## TG 18:0_20:0_20:4

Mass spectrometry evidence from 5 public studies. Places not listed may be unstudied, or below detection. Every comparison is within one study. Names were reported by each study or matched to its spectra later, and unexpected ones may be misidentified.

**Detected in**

whole body (Haemonchus contortus) [1 study]
HCT116 spheroids (Homo sapiens) [1 study]
HT-29 spheroids (Homo sapiens) [1 study]
blood plasma (Mus musculus) [1 study]
mPDAC1 cells (Mus musculus) [1 study]
pancreatic tumor cancer cells (Mus musculus) [1 study]
pancreatic cancer cells (Mus musculus) [1 study]
bone marrow-derived macrophages (Mus musculus) [1 study]

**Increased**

bone marrow-derived macrophages from mice | LPS plus IFNγ vs untreated | 3.2x (n=4)
mouse pancreatic ductal adenocarcinoma mPDAC1 cells cultured in RPMI | alpha-eleostearic acid (50 uM, 24 h) vs vehicle, in RPMI | 5.4x (n=3)
mouse pancreatic ductal adenocarcinoma mPDAC1 cells cultured in tumor interstitial fluid medium (TIFM) | alpha-eleostearic acid (50 uM, 24 h) vs vehicle, in TIFM | 4.2x (n=3)
mouse pancreatic ductal adenocarcinoma mPDAC1 cells cultured in TIFM supplemented with arginine (1.149 mM) | alpha-eleostearic acid (50 uM, 24 h) vs vehicle, in TIFM plus arginine | 3.5x (n=3)

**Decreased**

KrasG12D; Trp53-null mouse pancreatic ductal adenocarcinoma cells (mPDAC1) cultured in TIFM | lipid-depleted vs lipid-replete serum, in TIFM | 2.7x (n=3)
KrasG12D; Trp53-null mouse pancreatic ductal adenocarcinoma cells (mPDAC1) cultured in TIFM supplemented with 1.149 mM arginine vs KrasG12D; Trp53-null mouse pancreatic ductal adenocarcinoma cells (mPDAC1) cultured in TIFM | arginine supplementation (1.149 mM) vs none, in TIFM with lipid-replete serum | 1.9x (n=3)